**Protein content of young mouse heart tissue [1-412 of 2062]**

Whole hearts were taken from young adult mice, 5 to 6 months old, and the proteins were identified by shotgun mass spectrometry. These animals were the young reference group in a study of cardiac aging and of elamipretide (SS-31), a mitochondria-targeted peptide that binds the inner-membrane lipid cardiolipin and is thought to support mitochondrial function.

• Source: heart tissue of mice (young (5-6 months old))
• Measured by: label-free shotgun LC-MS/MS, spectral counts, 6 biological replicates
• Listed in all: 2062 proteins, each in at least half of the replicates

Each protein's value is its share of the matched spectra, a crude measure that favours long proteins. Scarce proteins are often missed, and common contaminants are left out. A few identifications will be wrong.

Rank,Gene,Description,Share (%)
1,Ttn,Titin,7
2,Myh6,Myosin-6,4.6
3,Atp5f1b,"ATP synthase F(1) complex catalytic subunit beta, mitochondrial",1.1
4,Atp5f1a,"ATP synthase F(1) complex subunit alpha, mitochondrial",0.93
5,Actc1,"Actin, alpha cardiac muscle 1",0.91
6,Gapdh,Glyceraldehyde-3-phosphate dehydrogenase,0.86
7,Myl3,Myosin light chain 3,0.84
8,Atp2a2,Sarcoplasmic/endoplasmic reticulum calcium ATPase 2,0.83
9,Myl2,"Myosin regulatory light chain 2, ventricular/cardiac muscle isoform",0.83
10,Alb,Albumin,0.82
11,Hbb-b1,Hemoglobin subunit beta-1,0.8
12,Mb,Myoglobin,0.78
13,Aco2,"Aconitate hydratase, mitochondrial",0.76
14,Acaa2,"3-ketoacyl-CoA thiolase, mitochondrial",0.75
15,Mybpc3,"Myosin-binding protein C, cardiac-type",0.67
16,Hadha,"Trifunctional enzyme subunit alpha, mitochondrial",0.63
17,Ckmt2,"Creatine kinase S-type, mitochondrial",0.6
18,Myom1,Myomesin-1,0.55
19,Ckm,Creatine kinase M-type,0.54
20,Aldoa,Fructose-bisphosphate aldolase A,0.54
21,Slc25a4,ADP/ATP translocase 1,0.53
22,Actn2,Alpha-actinin-2,0.52
23,Sptan1,"Spectrin alpha chain, non-erythrocytic 1",0.51
24,Idh2,"Isocitrate dehydrogenase [NADP], mitochondrial",0.51
25,Fabp3,"Fatty acid-binding protein, heart",0.51
26,Acta2,"Actin, aortic smooth muscle",0.51
27,Hspg2,Basement membrane-specific heparan sulfate proteoglycan core protein,0.5
28,Hspd1,"60 kDa heat shock protein, mitochondrial",0.5
29,Hadhb,"Trifunctional enzyme subunit beta, mitochondrial",0.49
30,Uqcrc1,"Cytochrome b-c1 complex subunit 1, mitochondrial",0.46
31,Ogdh,2-oxoglutarate dehydrogenase complex component E1,0.46
32,Lama2,Laminin subunit alpha-2,0.45
33,Hba,Hemoglobin subunit alpha,0.44
34,Obscn,Obscurin,0.43
35,Tpm1,Tropomyosin alpha-1 chain,0.43
36,Fh,"Fumarate hydratase, mitochondrial",0.43
37,Sdha,"Succinate dehydrogenase [ubiquinone] flavoprotein subunit, mitochondrial",0.42
38,Ryr2,Ryanodine receptor 2,0.41
39,Vdac1,Non-selective voltage-gated ion channel VDAC1,0.4
40,Eno3,Beta-enolase,0.4
41,Dsp,Desmoplakin,0.4
42,Des,Desmin,0.38
43,Dld,"Dihydrolipoyl dehydrogenase, mitochondrial",0.37
44,Got2,"Aspartate aminotransferase, mitochondrial",0.37
45,Ndufs1,"NADH-ubiquinone oxidoreductase 75 kDa subunit, mitochondrial",0.37
46,Ldb3,LIM domain-binding protein 3,0.34
47,Acat1,"Acetyl-CoA acetyltransferase, mitochondrial",0.34
48,Plec,Plectin,0.34
49,Naca,"Nascent polypeptide-associated complex subunit alpha, muscle-specific form",0.33
50,Sptbn1,"Spectrin beta chain, non-erythrocytic 1",0.32
51,Acadvl,"Very long-chain specific acyl-CoA dehydrogenase, mitochondrial",0.31
52,Cs,"Citrate synthase, mitochondrial",0.31
53,Etfa,"Electron transfer flavoprotein subunit alpha, mitochondrial",0.31
54,Tnnc1,"Troponin C, slow skeletal and cardiac muscles",0.31
55,Mdh2,"Malate dehydrogenase, mitochondrial",0.3
56,Tnnt2,"Troponin T, cardiac muscle",0.29
57,Hspa9,"Stress-70 protein, mitochondrial",0.29
58,Uqcrc2,"Cytochrome b-c1 complex subunit 2, mitochondrial",0.29
59,Pkm,Pyruvate kinase PKM,0.29
60,Acadm,"Medium-chain specific acyl-CoA dehydrogenase, mitochondrial",0.29
61,Flnc,Filamin-C,0.28
62,Oxct1,"Succinyl-CoA:3-ketoacid coenzyme A transferase 1, mitochondrial",0.28
63,Pdha1,"Pyruvate dehydrogenase E1 component subunit alpha, somatic form, mitochondrial",0.27
64,Tf,Serotransferrin,0.27
65,Pygm,"Glycogen phosphorylase, muscle form",0.27
66,Lamc1,Laminin subunit gamma-1,0.26
67,Etfdh,"Electron transfer flavoprotein-ubiquinone oxidoreductase, mitochondrial",0.26
68,Vcl,Vinculin,0.26
69,Hspa8,Heat shock cognate 71 kDa protein,0.25
70,Hadh,"Hydroxyacyl-coenzyme A dehydrogenase, mitochondrial",0.25
71,Immt,MICOS complex subunit Mic60,0.25
72,Acadl,"Long-chain specific acyl-CoA dehydrogenase, mitochondrial",0.24
73,Srl,Sarcalumenin,0.24
74,Nid1,Nidogen-1,0.24
75,Pgk1,Phosphoglycerate kinase 1,0.24
76,Vcp,Transitional endoplasmic reticulum ATPase,0.23
77,Acsl1,Long-chain-fatty-acid--CoA ligase 1,0.22
78,Dmd,Dystrophin,0.22
79,Lamb1,Laminin subunit beta-1,0.22
80,Got1,"Aspartate aminotransferase, cytoplasmic",0.22
81,Eef1a2,Elongation factor 1-alpha 2,0.21
82,Atp1a1,Sodium/potassium-transporting ATPase subunit alpha-1,0.21
83,Pgam2,Phosphoglycerate mutase 2,0.21
84,Ndufv1,"NADH dehydrogenase [ubiquinone] flavoprotein 1, mitochondrial",0.2
85,Acads,"Short-chain specific acyl-CoA dehydrogenase, mitochondrial",0.2
86,Vim,Vimentin,0.2
87,Gatd3,"Glutamine amidotransferase-like class 1 domain-containing protein 3, mitochondrial",0.2
88,Pdhb,"Pyruvate dehydrogenase E1 component subunit beta, mitochondrial",0.2
89,Gpi,Glucose-6-phosphate isomerase,0.19
90,Mtco2,Cytochrome c oxidase subunit 2,0.19
91,Actb,"Actin, cytoplasmic 1",0.19
92,Mdh1,"Malate dehydrogenase, cytoplasmic",0.19
93,Cryab,Alpha-crystallin B chain,0.19
94,Uqcrfs1,"Cytochrome b-c1 complex subunit Rieske, mitochondrial",0.19
95,Tln1,Talin-1,0.18
96,Hspa5,Endoplasmic reticulum chaperone BiP,0.18
97,Ech1,"Delta(3,5)-Delta(2,4)-dienoyl-CoA isomerase, mitochondrial",0.18
98,Etfb,Electron transfer flavoprotein subunit beta,0.18
99,Ndufs2,"NADH dehydrogenase [ubiquinone] iron-sulfur protein 2, mitochondrial",0.18
100,Tubb5,Tubulin beta-5 chain,0.17
101,Fbn1,Fibrillin-1,0.17
102,Eno1,Alpha-enolase,0.17
103,Tufm,"Elongation factor Tu, mitochondrial",0.17
104,Idh3a,"Isocitrate dehydrogenase [NAD] subunit alpha, mitochondrial",0.17
105,Suclg1,"Succinate--CoA ligase [ADP/GDP-forming] subunit alpha, mitochondrial",0.17
106,Tpi1,Triosephosphate isomerase,0.17
107,Cpt2,"Carnitine O-palmitoyltransferase 2, mitochondrial",0.16
108,Hsp90ab1,Heat shock protein HSP 90-beta,0.16
109,Tuba4a,Tubulin alpha-4A chain,0.16
110,Slc25a12,"Electrogenic aspartate/glutamate antiporter SLC25A12, mitochondrial",0.16
111,Ablim1,Actin-binding LIM protein 1,0.16
112,Pzp,Pregnancy zone protein,0.16
113,Pfkm,"ATP-dependent 6-phosphofructokinase, muscle type",0.16
114,Lmna,Prelamin-A/C,0.16
115,Eef2,Elongation factor 2,0.16
116,Aldh6a1,"Methylmalonate-semialdehyde/malonate-semialdehyde dehydrogenase [acylating], mitochondrial",0.16
117,Nebl,Nebulette,0.16
118,Fhl2,Four and a half LIM domains protein 2,0.16
119,Atp5pd,"ATP synthase peripheral stalk subunit d, mitochondrial",0.15
120,Ndufa10,"NADH dehydrogenase [ubiquinone] 1 alpha subcomplex subunit 10, mitochondrial",0.15
121,Decr1,"2,4-dienoyl-CoA reductase [(3E)-enoyl-CoA-producing], mitochondrial",0.15
122,Anxa6,Annexin A6,0.15
123,Cyc1,"Cytochrome c1, heme protein, mitochondrial",0.15
124,Pygb,"Glycogen phosphorylase, brain form",0.15
125,Ivd,"Isovaleryl-CoA dehydrogenase, mitochondrial",0.15
126,Opa1,"Dynamin-like GTPase OPA1, mitochondrial",0.15
127,Idh3g,"Isocitrate dehydrogenase [NAD] subunit gamma 1, mitochondrial",0.15
128,Lrpprc,"Leucine-rich PPR motif-containing protein, mitochondrial",0.14
129,Sdhb,"Succinate dehydrogenase [ubiquinone] iron-sulfur subunit, mitochondrial",0.14
130,Pdlim5,PDZ and LIM domain protein 5,0.14
131,Tnni3,"Troponin I, cardiac muscle",0.14
132,Sod2,"Superoxide dismutase [Mn], mitochondrial",0.14
133,Ldhb,L-lactate dehydrogenase B chain,0.14
134,Ephx2,Bifunctional epoxide hydrolase 2,0.14
135,Fabp4,"Fatty acid-binding protein, adipocyte",0.14
136,Cox5b,"Cytochrome c oxidase subunit 5B, mitochondrial",0.14
137,Bag3,BAG family molecular chaperone regulator 3,0.14
138,Dlat,"Dihydrolipoyllysine-residue acetyltransferase component of pyruvate dehydrogenase complex, mitochondrial",0.14
139,Sucla2,"Succinate--CoA ligase [ADP-forming] subunit beta, mitochondrial",0.14
140,Uba1,Ubiquitin-like modifier-activating enzyme 1,0.14
141,Echs1,"Enoyl-CoA hydratase, mitochondrial",0.14
142,Atp5po,"ATP synthase peripheral stalk subunit OSCP, mitochondrial",0.14
143,Casq2,Calsequestrin-2,0.14
144,Hsdl2,Hydroxysteroid dehydrogenase-like protein 2,0.13
145,Pgm1,Phosphoglucomutase-1,0.13
146,Ndufa9,"NADH dehydrogenase [ubiquinone] 1 alpha subcomplex subunit 9, mitochondrial",0.13
147,Ak1,Adenylate kinase isoenzyme 1,0.13
148,Pcca,"Propionyl-CoA carboxylase alpha chain, mitochondrial",0.13
149,Atp5f1c,"ATP synthase F(1) complex subunit gamma, mitochondrial",0.13
150,Sorbs2,Sorbin and SH3 domain-containing protein 2,0.13
151,Myh9,Myosin-9,0.13
152,Lamb2,Laminin subunit beta-2,0.13
153,Slc25a13,"Electrogenic aspartate/glutamate antiporter SLC25A13, mitochondrial",0.13
154,Cycs,"Cytochrome c, somatic",0.13
155,Acss1,"Acetyl-coenzyme A synthetase 2-like, mitochondrial",0.13
156,Vwa8,von Willebrand factor A domain-containing protein 8,0.12
157,Cpt1b,"Carnitine O-palmitoyltransferase 1, muscle isoform",0.12
158,Dlst,"Dihydrolipoyllysine-residue succinyltransferase component of 2-oxoglutarate dehydrogenase complex, mitochondrial",0.12
159,Selenbp1,Methanethiol oxidase,0.12
160,Myl6,Myosin light polypeptide 6,0.12
161,Lonp1,"Lon protease homolog, mitochondrial",0.12
162,Aldh2,"Aldehyde dehydrogenase, mitochondrial",0.12
163,Dync1h1,Cytoplasmic dynein 1 heavy chain 1,0.12
164,Mccc1,"Methylcrotonoyl-CoA carboxylase subunit alpha, mitochondrial",0.12
165,Atp5pb,"ATP synthase peripheral stalk subunit b, mitochondrial",0.12
166,Map4,Microtubule-associated protein 4,0.12
167,Myoz2,Myozenin-2,0.11
168,C3,Complement C3,0.11
169,Crat,Carnitine O-acetyltransferase,0.11
170,Jup,Junction plakoglobin,0.11
171,Ndufs8,"NADH dehydrogenase [ubiquinone] iron-sulfur protein 8, mitochondrial",0.11
172,Aifm1,"Apoptosis-inducing factor 1, mitochondrial",0.11
173,Tln2,Talin-2,0.11
174,Mccc2,"Methylcrotonoyl-CoA carboxylase beta chain, mitochondrial",0.11
175,Glud1,"Glutamate dehydrogenase 1, mitochondrial",0.11
176,Hk1,Hexokinase-1,0.11
177,Slc25a11,Mitochondrial 2-oxoglutarate/malate carrier protein,0.11
178,Ndrg2,Protein NDRG2,0.11
179,Trim72,Tripartite motif-containing protein 72,0.11
180,Uqcrb,Cytochrome b-c1 complex subunit 7,0.11
181,Acot2,"Acyl-coenzyme A thioesterase 2, mitochondrial",0.11
182,Cox4i1,"Cytochrome c oxidase subunit 4 isoform 1, mitochondrial",0.11
183,Pebp1,Phosphatidylethanolamine-binding protein 1,0.11
184,Sorbs1,Sorbin and SH3 domain-containing protein 1,0.11
185,Ctnna1,Catenin alpha-1,0.11
186,Msn,Moesin,0.1
187,Slc25a3,Solute carrier family 25 member 3,0.1
188,Ndufv2,"NADH dehydrogenase [ubiquinone] flavoprotein 2, mitochondrial",0.1
189,Ldha,L-lactate dehydrogenase A chain,0.1
190,Xirp1,Xin actin-binding repeat-containing protein 1,0.1
191,Acot13,Acyl-coenzyme A thioesterase 13,0.1
192,Csrp3,Cysteine and glycine-rich protein 3,0.1
193,Hnrnpa2b1,Heterogeneous nuclear ribonucleoproteins A2/B1,0.1
194,Park7,Parkinson disease protein 7 homolog,0.1
195,Plin3,Perilipin-3,0.1
196,Ppa2,"Inorganic pyrophosphatase 2, mitochondrial",0.1
197,Ctsd,Cathepsin D,0.099
198,Dpysl2,Dihydropyrimidinase-related protein 2,0.099
199,Synpo2,Synaptopodin-2,0.098
200,Vdac2,Non-selective voltage-gated ion channel VDAC2,0.098
201,Plin4,Perilipin-4,0.098
202,Serpina1a,Alpha-1-antitrypsin 1-1,0.095
203,Prdx3,"Thioredoxin-dependent peroxide reductase, mitochondrial",0.094
204,Ndufs3,"NADH dehydrogenase [ubiquinone] iron-sulfur protein 3, mitochondrial",0.094
205,Cavin1,Caveolae-associated protein 1,0.094
206,Pdia3,Protein disulfide-isomerase A3,0.093
207,Aldh4a1,"Delta-1-pyrroline-5-carboxylate dehydrogenase, mitochondrial",0.093
208,Cltc,Clathrin heavy chain 1,0.092
209,Akr1b1,Aldo-keto reductase family 1 member B1,0.092
210,Prdx6,Peroxiredoxin-6,0.092
211,Hspa4,Heat shock 70 kDa protein 4,0.092
212,Cat,Catalase,0.092
213,Hibch,"3-hydroxyisobutyryl-CoA hydrolase, mitochondrial",0.091
214,Actn4,Alpha-actinin-4,0.091
215,Atp5f1d,"ATP synthase F(1) complex subunit delta, mitochondrial",0.09
216,Pdhx,"Pyruvate dehydrogenase protein X component, mitochondrial",0.09
217,Tgm2,Protein-glutamine gamma-glutamyltransferase 2,0.09
218,Nipsnap2,Protein NipSnap homolog 2,0.089
219,Hspb1,Heat shock protein beta-1,0.089
220,Hspb6,Heat shock protein beta-6,0.089
221,Col6a1,Collagen alpha-1(VI) chain,0.088
222,Gstm1,Glutathione S-transferase Mu 1,0.088
223,Ppia,Peptidyl-prolyl cis-trans isomerase A,0.088
224,Ehd2,EH domain-containing protein 2,0.088
225,Ndufb9,NADH dehydrogenase [ubiquinone] 1 beta subcomplex subunit 9,0.088
226,Apoa1,Apolipoprotein A-I,0.087
227,Col6a2,Collagen alpha-2(VI) chain,0.087
228,Phb1,Prohibitin 1,0.087
229,Eci1,"Enoyl-CoA delta isomerase 1, mitochondrial",0.087
230,Gdi2,Rab GDP dissociation inhibitor beta,0.087
231,Pccb,"Propionyl-CoA carboxylase beta chain, mitochondrial",0.086
232,Stip1,Stress-induced-phosphoprotein 1,0.086
233,Hk2,Hexokinase-2,0.086
234,Ndufa8,NADH dehydrogenase [ubiquinone] 1 alpha subcomplex subunit 8,0.086
235,Letm1,Mitochondrial proton/calcium exchanger protein,0.086
236,Hibadh,"3-hydroxyisobutyrate dehydrogenase, mitochondrial",0.086
237,Sod1,Superoxide dismutase [Cu-Zn],0.085
238,Prdx1,Peroxiredoxin-1,0.085
239,Slc25a20,Mitochondrial carnitine/acylcarnitine carrier protein,0.085
240,Ca2,Carbonic anhydrase 2,0.084
241,Cox5a,"Cytochrome c oxidase subunit 5A, mitochondrial",0.083
242,Cd36,Platelet glycoprotein 4,0.083
243,Gsn,Gelsolin,0.083
244,Clybl,"Citramalyl-CoA lyase, mitochondrial",0.082
245,Jph2,Junctophilin-2,0.082
246,Cox6b1,Cytochrome c oxidase subunit 6B1,0.082
247,Ugp2,UTP--glucose-1-phosphate uridylyltransferase,0.081
248,Afg3l2,Mitochondrial inner membrane m-AAA protease component AFG3L2,0.081
249,Tmod1,Tropomodulin-1,0.081
250,Prdx2,Peroxiredoxin-2,0.08
251,Suclg2,"Succinate--CoA ligase [GDP-forming] subunit beta, mitochondrial",0.08
252,Bdh1,"D-beta-hydroxybutyrate dehydrogenase, mitochondrial",0.079
253,Gc,Vitamin D-binding protein,0.079
254,Ppp1r12b,Protein phosphatase 1 regulatory subunit 12B,0.079
255,Anxa2,Annexin A2,0.079
256,Ces1c,Carboxylesterase 1C,0.079
257,Cox6c,Cytochrome c oxidase subunit 6C,0.079
258,Ndufb7,NADH dehydrogenase [ubiquinone] 1 beta subcomplex subunit 7,0.079
259,Ndufb10,NADH dehydrogenase [ubiquinone] 1 beta subcomplex subunit 10,0.079
260,Eif5a,Eukaryotic translation initiation factor 5A-1,0.078
261,Ndufs4,"NADH dehydrogenase [ubiquinone] iron-sulfur protein 4, mitochondrial",0.078
262,Ndufa12,NADH dehydrogenase [ubiquinone] 1 alpha subcomplex subunit 12,0.077
263,Cdh2,Cadherin-2,0.077
264,Smyd1,Histone-lysine N-methyltransferase Smyd1,0.077
265,Hnrnpk,Heterogeneous nuclear ribonucleoprotein K,0.077
266,Serpinc1,Antithrombin-III,0.076
267,Hpx,Hemopexin,0.075
268,Aldh5a1,"Succinate-semialdehyde dehydrogenase, mitochondrial",0.075
269,Flna,Filamin-A,0.075
270,Oat,"Ornithine aminotransferase, mitochondrial",0.074
271,Prdx5,"Peroxiredoxin-5, mitochondrial",0.074
272,Ppif,"Peptidyl-prolyl cis-trans isomerase F, mitochondrial",0.074
273,Calr,Calreticulin,0.074
274,Coq9,"Ubiquinone biosynthesis protein COQ9, mitochondrial",0.074
275,Perm1,PGC-1 and ERR-induced regulator in muscle protein 1,0.074
276,C1qbp,"Complement component 1 Q subcomponent-binding protein, mitochondrial",0.074
277,Ywhae,14-3-3 protein epsilon,0.074
278,Nme2,Nucleoside diphosphate kinase B,0.073
279,P4hb,Protein disulfide-isomerase,0.073
280,Coq8a,"Atypical kinase COQ8A, mitochondrial",0.072
281,Me3,"NADP-dependent malic enzyme, mitochondrial",0.072
282,Fgg,Fibrinogen gamma chain,0.072
283,H2bc7/H2bc14/H2bc3/…,Histone H2B type 1-F/J/L,0.072
284,Ppp2r1a,Serine/threonine-protein phosphatase 2A 65 kDa regulatory subunit A alpha isoform,0.072
285,Mmut,"Methylmalonyl-CoA mutase, mitochondrial",0.072
286,Fgb,Fibrinogen beta chain,0.07
287,Mpi,Mannose-6-phosphate isomerase,0.069
288,Fn1,Fibronectin,0.069
289,Gsto1,Glutathione S-transferase omega-1,0.069
290,Spta1,"Spectrin alpha chain, erythrocytic 1",0.069
291,Ywhag,14-3-3 protein gamma,0.069
292,Ndufa5,NADH dehydrogenase [ubiquinone] 1 alpha subcomplex subunit 5,0.069
293,Idh1,Isocitrate dehydrogenase [NADP] cytoplasmic,0.068
294,Pgam1,Phosphoglycerate mutase 1,0.068
295,Ces1d,Carboxylesterase 1D,0.068
296,Vdac3,Non-selective voltage-gated ion channel VDAC3,0.068
297,Ndufs5,NADH dehydrogenase [ubiquinone] iron-sulfur protein 5,0.068
298,Ndufb11,"NADH dehydrogenase [ubiquinone] 1 beta subcomplex subunit 11, mitochondrial",0.067
299,Chchd3,MICOS complex subunit Mic19,0.067
300,Ehd4,EH domain-containing protein 4,0.067
301,Iars2,"Isoleucine--tRNA ligase, mitochondrial",0.067
302,Hsp90b1,Endoplasmin,0.067
303,Ndufa13,NADH dehydrogenase [ubiquinone] 1 alpha subcomplex subunit 13,0.067
304,Bcat2,"Branched-chain-amino-acid aminotransferase, mitochondrial",0.066
305,Gstm2,Glutathione S-transferase Mu 2,0.066
306,Crip2,Cysteine-rich protein 2,0.065
307,Itgb1,Integrin beta-1,0.065
308,Ckb,Creatine kinase B-type,0.065
309,Plg,Plasminogen,0.064
310,Hnrnpl,Heterogeneous nuclear ribonucleoprotein L,0.064
311,Adss1,Adenylosuccinate synthetase isozyme 1,0.064
312,Speg,Striated muscle-specific serine/threonine-protein kinase,0.064
313,H4c1,Histone H4,0.064
314,Dhrs4,Dehydrogenase/reductase SDR family member 4,0.064
315,Ndufs6,"NADH dehydrogenase [ubiquinone] iron-sulfur protein 6, mitochondrial",0.063
316,Ybx1,Y-box-binding protein 1,0.063
317,P62204,,0.063
318,Lmnb1,Lamin-B1,0.063
319,Cp,Ceruloplasmin,0.063
320,Atp5pf,"ATP synthase peripheral stalk subunit F6, mitochondrial",0.062
321,Ndufs7,"NADH dehydrogenase [ubiquinone] iron-sulfur protein 7, mitochondrial",0.062
322,Synpo2l,Synaptopodin 2-like protein,0.062
323,Rnh1,Ribonuclease inhibitor,0.061
324,Actn1,Alpha-actinin-1,0.061
325,Maob,Amine oxidase [flavin-containing] B,0.061
326,Mug1,Murinoglobulin-1,0.061
327,Hnrnpa3,Heterogeneous nuclear ribonucleoprotein A3,0.061
328,Ndufa7,NADH dehydrogenase [ubiquinone] 1 alpha subcomplex subunit 7,0.061
329,Wdr1,WD repeat-containing protein 1,0.06
330,Hint1,Adenosine 5'-monophosphoramidase HINT1,0.06
331,Ehd1,EH domain-containing protein 1,0.06
332,Eprs1,Bifunctional glutamate/proline--tRNA ligase,0.06
333,Ndufb5,"NADH dehydrogenase [ubiquinone] 1 beta subcomplex subunit 5, mitochondrial",0.06
334,Eef1a1,Elongation factor 1-alpha 1,0.06
335,Cast,Calpastatin,0.06
336,Bckdha,"2-oxoisovalerate dehydrogenase subunit alpha, mitochondrial",0.06
337,Dbt,"Lipoamide acyltransferase component of branched-chain alpha-keto acid dehydrogenase complex, mitochondrial",0.06
338,Kng1,Kininogen-1,0.059
339,Ndufc2,NADH dehydrogenase [ubiquinone] 1 subunit C2,0.059
340,Hsd17b10,3-hydroxyacyl-CoA dehydrogenase type-2,0.059
341,Pcmt1,Protein-L-isoaspartate(D-aspartate) O-methyltransferase,0.059
342,Cavin4,Caveolae-associated protein 4,0.058
343,Dnm1l,Dynamin-1-like protein,0.058
344,Ank2,Ankyrin-2,0.058
345,Trap1,"Heat shock protein 75 kDa, mitochondrial",0.058
346,Gstp1,Glutathione S-transferase P 1,0.057
347,Pdlim1,PDZ and LIM domain protein 1,0.057
348,Acad10,Acyl-CoA dehydrogenase family member 10,0.057
349,Pc,"Pyruvate carboxylase, mitochondrial",0.057
350,Lap3,Cytosol aminopeptidase,0.057
351,Ndufb8,"NADH dehydrogenase [ubiquinone] 1 beta subcomplex subunit 8, mitochondrial",0.057
352,Usp5,Ubiquitin carboxyl-terminal hydrolase 5,0.057
353,Apool,MICOS complex subunit Mic27,0.056
354,Dglucy,"D-glutamate cyclase, mitochondrial",0.056
355,Acadsb,"Short/branched chain specific acyl-CoA dehydrogenase, mitochondrial",0.055
356,Phb2,Prohibitin-2,0.054
357,Cct5,T-complex protein 1 subunit epsilon,0.054
358,Lama4,Laminin subunit alpha-4,0.054
359,Cfl1,Cofilin-1,0.054
360,Cand2,Cullin-associated NEDD8-dissociated protein 2,0.054
361,Anxa5,Annexin A5,0.054
362,Nid2,Nidogen-2,0.054
363,Mylk3,Myosin light chain kinase 3,0.054
364,Hmgb1,High mobility group protein B1,0.053
365,Eci2,Enoyl-CoA delta isomerase 2,0.053
366,Serpinh1,Serpin H1,0.053
367,Adprhl1,Inactive ADP-ribosyltransferase ARH2,0.053
368,Nampt,Nicotinamide phosphoribosyltransferase,0.053
369,Tpt1,Translationally-controlled tumor protein,0.053
370,Dnaja2,DnaJ homolog subfamily A member 2,0.053
371,Uqcrq,Cytochrome b-c1 complex subunit 8,0.053
372,Ppa1,Inorganic pyrophosphatase,0.052
373,Pfn1,Profilin-1,0.052
374,Dsg2,Desmoglein-2,0.052
375,Slc25a5,ADP/ATP translocase 2,0.052
376,Ak2,"Adenylate kinase 2, mitochondrial",0.051
377,Txlnb,Beta-taxilin,0.051
378,H1-2,Histone H1.2,0.05
379,Pgls,6-phosphogluconolactonase,0.049
380,S100a1,Protein S100-A1,0.049
381,Myot,Myotilin,0.049
382,Hnrnpu,Heterogeneous nuclear ribonucleoprotein U,0.049
383,Blvrb,Flavin reductase (NADPH),0.049
384,Npepps,Puromycin-sensitive aminopeptidase,0.049
385,Cdh13,Cadherin-13,0.049
386,Apoa4,Apolipoprotein A-IV,0.049
387,Kgd4,Alpha-ketoglutarate dehydrogenase component 4,0.049
388,Bcl2l13,Bcl-2-like protein 13,0.048
389,Atp1b1,Sodium/potassium-transporting ATPase subunit beta-1,0.048
390,Atic,Bifunctional purine biosynthesis protein ATIC,0.048
391,Serpina3k,Serine protease inhibitor A3K,0.048
392,Mtch2,Mitochondrial carrier homolog 2,0.048
393,Col15a1,Collagen alpha-1(XV) chain,0.048
394,Tkt,Transketolase,0.048
395,Psmd2,26S proteasome non-ATPase regulatory subunit 2,0.048
396,Ndufab1,"Acyl carrier protein, mitochondrial",0.048
397,Cisd1,CDGSH iron-sulfur domain-containing protein 1,0.048
398,Ak3,"GTP:AMP phosphotransferase AK3, mitochondrial",0.048
399,Grhpr,Glyoxylate reductase/hydroxypyruvate reductase,0.048
400,Ctnnb1,Catenin beta-1,0.047
401,Txnrd2,"Thioredoxin reductase 2, mitochondrial",0.047
402,Serpinb6,Serpin B6,0.047
403,Rpl4,Large ribosomal subunit protein uL4,0.047
404,Acaa1a,"3-ketoacyl-CoA thiolase A, peroxisomal",0.047
405,Fabp5,Fatty acid-binding protein 5,0.047
406,Ctsb,Cathepsin B,0.046
407,Atp5me,"ATP synthase F(0) complex subunit e, mitochondrial",0.046
408,Macrod1,ADP-ribose glycohydrolase MACROD1,0.046
409,Pcbp1,Poly(rC)-binding protein 1,0.046
410,Glo1,Lactoylglutathione lyase,0.046
411,Gcdh,"Glutaryl-CoA dehydrogenase, mitochondrial",0.046
412,Serpina1b,Alpha-1-antitrypsin 1-2,0.046

Sarcomere proteins lead the list, with titin, cardiac myosin heavy chain (Myh6), cardiac actin and the ventricular myosin light chains. Close behind are mitochondrial energy enzymes: ATP synthase subunits, TCA-cycle and fatty-acid oxidation enzymes and mitochondrial creatine kinase. Values are each protein's share of all spectra, not amounts; spectral counts favour very long proteins such as titin, and albumin and haemoglobin come from blood retained in the tissue.